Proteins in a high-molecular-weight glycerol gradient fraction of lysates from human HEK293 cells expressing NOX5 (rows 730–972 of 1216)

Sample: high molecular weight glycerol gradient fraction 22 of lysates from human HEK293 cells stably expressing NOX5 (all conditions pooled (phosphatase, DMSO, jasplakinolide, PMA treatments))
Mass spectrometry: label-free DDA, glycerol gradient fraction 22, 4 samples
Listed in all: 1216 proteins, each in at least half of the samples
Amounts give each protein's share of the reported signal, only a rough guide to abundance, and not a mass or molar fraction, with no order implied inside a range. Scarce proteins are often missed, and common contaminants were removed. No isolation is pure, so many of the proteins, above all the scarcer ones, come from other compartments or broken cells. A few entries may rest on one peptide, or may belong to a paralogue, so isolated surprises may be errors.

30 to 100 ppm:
Aladin (AAAS) | annotated in: nucleus and nuclear pore complex
ATP-binding cassette sub-family B member 10, mitochondrial (ABCB10) | annotated in: mitochondrion
Short/branched chain specific acyl-CoA dehydrogenase, mitochondrial (ACADSB) | annotated in: mitochondrion
Acyl-coenzyme A thioesterase 13 (ACOT13) | annotated in: cytoplasm and cytosol
Actin-related protein 2 (ACTR2) | annotated in: cytoplasm and cytoskeleton
Actin-related protein 3 (ACTR3) | annotated in: cytoplasm and cytoskeleton
Type-1 angiotensin II receptor-associated protein (AGTRAP) | annotated in: endoplasmic reticulum and Golgi
Chitobiosyldiphosphodolichol beta-mannosyltransferase (ALG1) | annotated in: endoplasmic reticulum
AP-2 complex subunit beta (AP2B1) | annotated in: cell membrane and membrane
AP-2 complex subunit mu (AP2M1) | annotated in: cell membrane and membrane
ADP-ribosylation factor-like protein 6-interacting protein 1 (ARL6IP1) | annotated in: endomembrane system and endoplasmic reticulum
Armadillo repeat-containing protein 6 (ARMC6)
Actin-related protein 2/3 complex subunit 1A (ARPC1A) | annotated in: cytoplasm and cytoskeleton
Actin-related protein 2/3 complex subunit 2 (ARPC2) | annotated in: cytoplasm and cytoskeleton
Actin-related protein 2/3 complex subunit 3 (ARPC3) | annotated in: cytoplasm and cytoskeleton
Phospholipid-transporting ATPase IG (ATP11C) | annotated in: cell membrane and endoplasmic reticulum
V-type proton ATPase 116 kDa subunit a 1 (ATP6V0A1) | annotated in: cytoplasmic vesicle and clathrin-coated vesicle membrane
V-type proton ATPase catalytic subunit A (ATP6V1A) | annotated in: cytoplasm and cytosol
V-type proton ATPase subunit B, brain isoform (ATP6V1B2) | annotated in: apical cell membrane and melanosome
V-type proton ATPase subunit G 1 (ATP6V1G1) | annotated in: apical cell membrane
Lipid droplet-regulating VLDL assembly factor AUP1 (AUP1) | annotated in: endoplasmic reticulum and lipid droplet
Beta-1,4-glucuronyltransferase 1 (B4GAT1) | annotated in: Golgi
Apoptosis regulator BAX (BAX) | annotated in: mitochondrion and cytoplasm
Vesicle transport protein SEC20 (BNIP1) | annotated in: endoplasmic reticulum and mitochondrion
Golgi-resident adenosine 3',5'-bisphosphate 3'-phosphatase (BPNT2) | annotated in: Golgi
Transcription factor BTF3 (BTF3) | annotated in: cytoplasm and nucleus
Bystin (BYSL) | annotated in: cytoplasm and nucleus
eIF5-mimic protein 1 (BZW2) | annotated in: cytoplasm
Cell adhesion molecule 1 (CADM1) | annotated in: cell membrane and synapse
Calreticulin (CALR) | annotated in: endoplasmic reticulum and cytoplasm
Calpain-2 catalytic subunit (CAPN2) | annotated in: cytoplasm and cell membrane
F-actin-capping protein subunit alpha-2 (CAPZA2)
Coiled-coil domain-containing protein 134 (CCDC134) | annotated in: endoplasmic reticulum and secreted
CDP-diacylglycerol--inositol 3-phosphatidyltransferase (CDIPT) | annotated in: endoplasmic reticulum and cell membrane
CCHC-type zinc finger nucleic acid binding protein (CNBP) | annotated in: nucleus and cytoplasm
Coatomer subunit gamma-2 (COPG2) | annotated in: cytoplasm and cytosol
Carboxypeptidase D (CPD) | annotated in: cell membrane
Quinone oxidoreductase (CRYZ) | annotated in: cytoplasm
Cysteine and glycine-rich protein 2 (CSRP2) | annotated in: nucleus
Catenin alpha-1 (CTNNA1) | annotated in: cytoplasm and cytoskeleton
Cullin-4B (CUL4B) | annotated in: cytoplasm and nucleus
Coxsackievirus and adenovirus receptor (CXADR) | annotated in: cell membrane and basolateral cell membrane
Lanosterol 14-alpha demethylase (CYP51A1) | annotated in: endoplasmic reticulum and microsome membrane
Dolichyl-diphosphooligosaccharide--protein glycosyltransferase subunit DAD1 (DAD1) | annotated in: endoplasmic reticulum
Dynactin subunit 4 (DCTN4) | annotated in: cytoplasm and cytoskeleton
Dehydrogenase/reductase SDR family member 7B (DHRS7B) | annotated in: endoplasmic reticulum
H/ACA ribonucleoprotein complex subunit DKC1 (DKC1) | annotated in: nucleus and nucleolus
DnaJ homolog subfamily C member 3 (DNAJC3) | annotated in: endoplasmic reticulum
Developmentally-regulated GTP-binding protein 1 (DRG1) | annotated in: nucleus and cytoplasm
Cytoplasmic dynein 1 light intermediate chain 2 (DYNC1LI2) | annotated in: cytoplasm and cytoskeleton
Elongation factor 1-alpha 2 (EEF1A2) | annotated in: endoplasmic reticulum
Eukaryotic translation initiation factor 2 subunit 1 (EIF2S1) | annotated in: cytoplasm and stress granule
ER membrane protein complex subunit 4 (EMC4) | annotated in: endoplasmic reticulum
ER membrane protein complex subunit 6 (EMC6) | annotated in: endoplasmic reticulum
Echinoderm microtubule-associated protein-like 4 (EML4) | annotated in: cytoplasm and cytoskeleton
Epoxide hydrolase 1 (EPHX1) | annotated in: microsome membrane and endoplasmic reticulum
Endoplasmic reticulum-Golgi intermediate compartment protein 1 (ERGIC1) | annotated in: endoplasmic reticulum and Golgi
Protein FAM50A (FAM50A) | annotated in: nucleus
Fatty acyl-CoA reductase 1 (FAR1) | annotated in: peroxisome
Flap endonuclease 1 (FEN1) | annotated in: nucleus and nucleolus
Peptidyl-prolyl cis-trans isomerase FKBP11 (FKBP11) | annotated in: membrane
N-acetylgalactosaminyltransferase 7 (GALNT7) | annotated in: Golgi
GTPase-activating protein and VPS9 domain-containing protein 1 (GAPVD1) | annotated in: membrane and endosome
Golgi-specific brefeldin A-resistance guanine nucleotide exchange factor 1 (GBF1) | annotated in: Golgi and endoplasmic reticulum
ATPase GET3 (GET3) | annotated in: cytoplasm and endoplasmic reticulum
Golgi apparatus protein 1 (GLG1) | annotated in: Golgi and cytoplasm
G-rich sequence factor 1 (GRSF1) | annotated in: mitochondrion and cytoplasm
General transcription factor II-I (GTF2I) | annotated in: cytoplasm and nucleus
Histone H1.10 (H1-10) | annotated in: nucleus and chromosome
Histone deacetylase 2 (HDAC2) | annotated in: nucleus and cytoplasm
HLA class I histocompatibility antigen, A alpha chain (HLA-A) | annotated in: cell membrane and endoplasmic reticulum
Heterogeneous nuclear ribonucleoprotein H3 (HNRNPH3) | annotated in: nucleus
Heterogeneous nuclear ribonucleoprotein U-like protein 2 (HNRNPUL2) | annotated in: nucleus
Endoplasmin (HSP90B1) | annotated in: endoplasmic reticulum and sarcoplasmic reticulum lumen
Heat shock-related 70 kDa protein 2 (HSPA2) | annotated in: cytoplasm and cytoskeleton
Isocitrate dehydrogenase [NADP], mitochondrial (IDH2) | annotated in: mitochondrion
Insulin-like growth factor 2 mRNA-binding protein 2 (IGF2BP2) | annotated in: nucleus and cytoplasm
Cation-independent mannose-6-phosphate receptor (IGF2R) | annotated in: Golgi and endosome membrane
Protein jagunal homolog 1 (JAGN1) | annotated in: endoplasmic reticulum
Uncharacterized protein KIAA2013 (KIAA2013) | annotated in: membrane
Lysocardiolipin acyltransferase 1 (LCLAT1) | annotated in: endoplasmic reticulum
Endoplasmic reticulum junction formation protein lunapark (LNPK) | annotated in: endoplasmic reticulum
Lysophosphatidylcholine acyltransferase 1 (LPCAT1) | annotated in: endoplasmic reticulum and Golgi
Leucine-rich repeat-containing protein 47 (LRRC47)
Protein LSM12 (LSM12) | annotated in: cytoplasm
U6 snRNA-associated Sm-like protein LSm6 (LSM6) | annotated in: cytoplasm and nucleus
Leukotriene A-4 hydrolase (LTA4H) | annotated in: cytoplasm
Protein LTV1 homolog (LTV1) | annotated in: cytoplasm
Putative RNA-binding protein Luc7-like 2 (LUC7L2) | annotated in: nucleus and nucleoplasm
E3 ubiquitin-protein transferase MAEA (MAEA) | annotated in: cytoplasm and nucleus
Melanoma-associated antigen D2 (MAGED2)
Mitochondrial assembly of ribosomal large subunit protein 1 (MALSU1) | annotated in: mitochondrion
MARCKS-related protein (MARCKSL1) | annotated in: cytoplasm and cytoskeleton
Matrin-3 (MATR3) | annotated in: nucleus
Methylcrotonoyl-CoA carboxylase beta chain, mitochondrial (MCCC2) | annotated in: mitochondrion
DNA replication licensing factor MCM5 (MCM5) | annotated in: nucleus and chromosome
DNA replication licensing factor MCM7 (MCM7) | annotated in: nucleus and chromosome
Mapk-regulated corepressor-interacting protein 1 (MCRIP1) | annotated in: nucleus and cytoplasm
Muskelin (MKLN1) | annotated in: cytoplasm and cytosol
Large ribosomal subunit protein uL11m (MRPL11) | annotated in: mitochondrion
Large ribosomal subunit protein uL14m (MRPL14) | annotated in: mitochondrion
Large ribosomal subunit protein uL4m (MRPL4) | annotated in: mitochondrion
Large ribosomal subunit protein mL40 (MRPL40) | annotated in: mitochondrion
Large ribosomal subunit protein mL43 (MRPL43) | annotated in: mitochondrion
Large ribosomal subunit protein mL46 (MRPL46) | annotated in: mitochondrion
Large ribosomal subunit protein mL48 (MRPL48) | annotated in: mitochondrion
Large ribosomal subunit protein mL50 (MRPL50) | annotated in: mitochondrion
Small ribosomal subunit protein uS14m (MRPS14) | annotated in: mitochondrion
Small ribosomal subunit protein uS15m (MRPS15) | annotated in: mitochondrion
Small ribosomal subunit protein mS25 (MRPS25) | annotated in: mitochondrion
DNA mismatch repair protein Msh6 (MSH6) | annotated in: nucleus and chromosome
Exosome RNA helicase MTR4 (MTREX) | annotated in: nucleus and nucleoplasm
N-alpha-acetyltransferase 15, NatA auxiliary subunit (NAA15) | annotated in: cytoplasm and nucleus
Condensin complex subunit 1 (NCAPD2) | annotated in: nucleus and cytoplasm
BOS complex subunit NCLN (NCLN) | annotated in: endoplasmic reticulum
NADH dehydrogenase [ubiquinone] 1 alpha subcomplex subunit 13 (NDUFA13) | annotated in: mitochondrion and nucleus
NADH dehydrogenase [ubiquinone] 1 alpha subcomplex subunit 9, mitochondrial (NDUFA9) | annotated in: mitochondrion
NADH dehydrogenase [ubiquinone] 1 alpha subcomplex assembly factor 2 (NDUFAF2) | annotated in: mitochondrion
NADH dehydrogenase [ubiquinone] 1 beta subcomplex subunit 10 (NDUFB10) | annotated in: mitochondrion
NADH dehydrogenase [ubiquinone] 1 beta subcomplex subunit 3 (NDUFB3) | annotated in: mitochondrion
NADH dehydrogenase [ubiquinone] flavoprotein 1, mitochondrial (NDUFV1) | annotated in: mitochondrion
Protein NipSnap homolog 1 (NIPSNAP1) | annotated in: mitochondrion
NAD(P) transhydrogenase, mitochondrial (NNT) | annotated in: mitochondrion
Nitric oxide-associated protein 1 (NOA1) | annotated in: mitochondrion
RNA cytosine C(5)-methyltransferase NSUN2 (NSUN2) | annotated in: nucleus and nucleolus
Nuclear migration protein nudC (NUDC) | annotated in: cytoplasm and cytoskeleton
OCIA domain-containing protein 1 (OCIAD1) | annotated in: endosome
Occludin (OCLN) | annotated in: cell membrane and cell junction
Protein OS-9 (OS9) | annotated in: endoplasmic reticulum
Oxysterol-binding protein 1 (OSBP) | annotated in: cytoplasm and cytosol
RNA polymerase II-associated factor 1 homolog (PAF1) | annotated in: nucleus
PEST proteolytic signal-containing nuclear protein (PCNP) | annotated in: nucleus
Protein disulfide-isomerase A3 (PDIA3) | annotated in: endoplasmic reticulum and melanosome
Peroxisomal membrane protein PEX14 (PEX14) | annotated in: peroxisome
Prefoldin subunit 2 (PFDN2) | annotated in: nucleus and cytoplasm
Prefoldin subunit 6 (PFDN6)
Serine/threonine-protein phosphatase PGAM5, mitochondrial (PGAM5) | annotated in: mitochondrion
Procollagen-lysine,2-oxoglutarate 5-dioxygenase 1 (PLOD1) | annotated in: rough endoplasmic reticulum membrane
NADPH--cytochrome P450 reductase (POR) | annotated in: endoplasmic reticulum
Serine/threonine-protein phosphatase PP1-alpha catalytic subunit (PPP1CA) | annotated in: cytoplasm and nucleus
Serine/threonine-protein phosphatase 6 catalytic subunit (PPP6C) | annotated in: mitochondrion and cytoplasm
Tyrosine-protein phosphatase non-receptor type 1 (PTPN1) | annotated in: endoplasmic reticulum
Ras-related protein Rab-5A (RAB5A) | annotated in: cell membrane and early endosome membrane
Ras-related protein Rab-8A (RAB8A) | annotated in: cell membrane and Golgi
Rab-like protein 3 (RABL3)
Ras-related protein Ral-A (RALA) | annotated in: cell membrane and cleavage furrow
RNA-binding protein Raly (RALY) | annotated in: nucleus
Histone-binding protein RBBP4 (RBBP4) | annotated in: nucleus and chromosome
RNA-binding protein 42 (RBM42) | annotated in: nucleus and cytoplasm
Reticulocalbin-2 (RCN2) | annotated in: endoplasmic reticulum
RNA-binding protein RO60 (RO60) | annotated in: cytoplasm
Large ribosomal subunit protein eL43 (RPL37A) | annotated in: cytoplasm
SAP domain-containing ribonucleoprotein (SARNP) | annotated in: nucleus
Secretory carrier-associated membrane protein 2 (SCAMP2) | annotated in: Golgi and recycling endosome membrane
Scavenger receptor class B member 1 (SCARB1) | annotated in: cell membrane and membrane
Lysosome membrane protein 2 (SCARB2) | annotated in: lysosome
Stearoyl-CoA desaturase (SCD) | annotated in: endoplasmic reticulum
Sec1 family domain-containing protein 1 (SCFD1) | annotated in: cytoplasm and endoplasmic reticulum
Stromal cell-derived factor 2-like protein 1 (SDF2L1) | annotated in: endoplasmic reticulum
45 kDa calcium-binding protein (SDF4) | annotated in: Golgi and cytoplasm
Protein transport protein Sec31A (SEC31A) | annotated in: cytoplasm and cytoplasmic vesicle
Splicing factor 1 (SF1) | annotated in: nucleus
Splicing factor 3B subunit 2 (SF3B2) | annotated in: nucleus
Splicing factor 3B subunit 5 (SF3B5) | annotated in: nucleus
Splicing factor, proline- and glutamine-rich (SFPQ) | annotated in: nucleus and cytoplasm
S-phase kinase-associated protein 1 (SKP1)
Electrogenic aspartate/glutamate antiporter SLC25A13, mitochondrial (SLC25A13) | annotated in: mitochondrion
Solute carrier family 2, facilitated glucose transporter member 1 (SLC2A1) | annotated in: cell membrane and melanosome
Adenosine 3'-phospho 5'-phosphosulfate transporter 1 (SLC35B2) | annotated in: Golgi
Survival of motor neuron-related-splicing factor 30 (SMNDC1) | annotated in: nucleus and cajal body
Synaptosomal-associated protein 29 (SNAP29) | annotated in: cytoplasm and Golgi
U1 small nuclear ribonucleoprotein 70 kDa (SNRNP70) | annotated in: nucleus and nucleoplasm
U1 small nuclear ribonucleoprotein A (SNRPA) | annotated in: nucleus
Small nuclear ribonucleoprotein F (SNRPF) | annotated in: cytoplasm and cytosol
Small nuclear ribonucleoprotein G (SNRPG) | annotated in: cytoplasm and cytosol
Sorting nexin-5 (SNX5) | annotated in: endosome and early endosome
Sorting nexin-6 (SNX6) | annotated in: early endosome and early endosome membrane
Serine palmitoyltransferase 2 (SPTLC2) | annotated in: endoplasmic reticulum
Sequestosome-1 (SQSTM1) | annotated in: cytoplasmic vesicle and autophagosome
Signal recognition particle subunit SRP54 (SRP54) | annotated in: nucleus and cytoplasm
Signal recognition particle subunit SRP72 (SRP72) | annotated in: cytoplasm and endoplasmic reticulum
Serine/arginine-rich splicing factor 2 (SRSF2) | annotated in: nucleus and nucleoplasm
Putative protein FAM10A4 (ST13P4) | annotated in: cytoplasm
Stress-induced-phosphoprotein 1 (STIP1) | annotated in: cytoplasm and nucleus
Stomatin (STOM) | annotated in: cell membrane and cytoplasm
Stomatin-like protein 2, mitochondrial (STOML2) | annotated in: cell membrane and mitochondrion
Dolichyl-diphosphooligosaccharide--protein glycosyltransferase subunit STT3B (STT3B) | annotated in: endoplasmic reticulum
Transcription elongation factor A protein 1 (TCEA1) | annotated in: nucleus
Mitochondrial import inner membrane translocase subunit Tim8 A (TIMM8A) | annotated in: mitochondrion
Transmembrane 9 superfamily member 1 (TM9SF1) | annotated in: lysosome and cytoplasmic vesicle
Calcium load-activated calcium channel (TMCO1) | annotated in: endoplasmic reticulum and Golgi
Tropomodulin-3 (TMOD3) | annotated in: cytoplasm and cytoskeleton
Thioredoxin-related transmembrane protein 2 (TMX2) | annotated in: endoplasmic reticulum and mitochondrion
Trafficking protein particle complex subunit 8 (TRAPPC8) | annotated in: Golgi
E3 ubiquitin-protein ligase TRIM33 (TRIM33) | annotated in: nucleus
Pre-rRNA-processing protein TSR1 homolog (TSR1) | annotated in: nucleus and nucleolus
Splicing factor U2AF 35 kDa subunit (U2AF1) | annotated in: nucleus
SUMO-activating enzyme subunit 2 (UBA2) | annotated in: cytoplasm and nucleus
E3 UFM1-protein ligase 1 (UFL1) | annotated in: endoplasmic reticulum and cytoplasm
Synaptic vesicle membrane protein VAT-1 homolog (VAT1) | annotated in: cytoplasm and mitochondrion
Non-selective voltage-gated ion channel VDAC3 (VDAC3) | annotated in: mitochondrion and membrane
WD repeat-containing protein 1 (WDR1) | annotated in: cytoplasm and cytoskeleton
Exportin-5 (XPO5) | annotated in: nucleus and cytoplasm
Exportin-7 (XPO7) | annotated in: cytoplasm and nucleus
5'-3' exoribonuclease 2 (XRN2) | annotated in: nucleus and nucleolus
Protein YIPF4 (YIPF4) | annotated in: Golgi
YTH domain-containing family protein 2 (YTHDF2) | annotated in: cytoplasm and cytosol
Zinc finger CCHC domain-containing protein 3 (ZCCHC3) | annotated in: cytoplasm
Zinc finger ZZ-type and EF-hand domain-containing protein 1 (ZZEF1)

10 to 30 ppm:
Medium-chain specific acyl-CoA dehydrogenase, mitochondrial (ACADM) | annotated in: mitochondrion
E3 ubiquitin-protein ligase AMFR (AMFR) | annotated in: endoplasmic reticulum
Cytochrome c oxidase assembly factor 3 homolog, mitochondrial (COA3) | annotated in: mitochondrion
COP9 signalosome complex subunit 4 (COPS4) | annotated in: cytoplasm and nucleus
DDB1- and CUL4-associated factor 7 (DCAF7) | annotated in: cytoplasm and nucleus
DnaJ homolog subfamily B member 11 (DNAJB11) | annotated in: endoplasmic reticulum
Dynein light chain Tctex-type 1 (DYNLT1) | annotated in: Golgi and cytoplasm
Translation initiation factor eIF2B subunit epsilon (EIF2B5) | annotated in: cytoplasm and cytosol
Endoplasmic reticulum-Golgi intermediate compartment protein 2 (ERGIC2) | annotated in: endoplasmic reticulum and Golgi
Enhancer of rudimentary homolog (ERH) | annotated in: nucleus
Exosome complex component RRP45 (EXOSC9) | annotated in: cytoplasm and nucleus
Acyl-CoA 6-desaturase (FADS2) | annotated in: endoplasmic reticulum
Protein FAM98B (FAM98B) | annotated in: nucleus and cytoplasm
Flotillin-1 (FLOT1) | annotated in: cell membrane and endosome
H/ACA ribonucleoprotein complex subunit 1 (GAR1) | annotated in: nucleus and nucleolus
Importin-8 (IPO8) | annotated in: cytoplasm and nucleus
La-related protein 4B (LARP4B) | annotated in: cytoplasm and cytosol
Nuclear cap-binding protein subunit 1 (NCBP1) | annotated in: nucleus and cytoplasm
Oxysterol-binding protein-related protein 8 (OSBPL8) | annotated in: endoplasmic reticulum and nucleus
Protein disulfide-isomerase A6 (PDIA6) | annotated in: endoplasmic reticulum and cell membrane
DNA-directed RNA polymerases I, II, and III subunit RPABC1 (POLR2E) | annotated in: nucleus and nucleolus
Protein phosphatase 1G (PPM1G) | annotated in: cytoplasm and membrane
Ras-related protein Rab-14 (RAB14) | annotated in: recycling endosome and early endosome membrane
Ras-related protein Rab-18 (RAB18) | annotated in: endoplasmic reticulum and Golgi
Replication protein A 14 kDa subunit (RPA3) | annotated in: nucleus
RNA 3'-terminal phosphate cyclase (RTCA) | annotated in: nucleus and nucleoplasm
Deoxynucleoside triphosphate triphosphohydrolase SAMHD1 (SAMHD1) | annotated in: nucleus and chromosome
Protein sel-1 homolog 1 (SEL1L) | annotated in: endoplasmic reticulum
Serine palmitoyltransferase 1 (SPTLC1) | annotated in: endoplasmic reticulum
Tumor protein D52 (TPD52)
Transformer-2 protein homolog beta (TRA2B) | annotated in: nucleus
Tetratricopeptide repeat protein 1 (TTC1)
Exportin-T (XPOT) | annotated in: nucleus and cytoplasm
BUB3-interacting and GLEBS motif-containing protein ZNF207 (ZNF207) | annotated in: nucleus and chromosome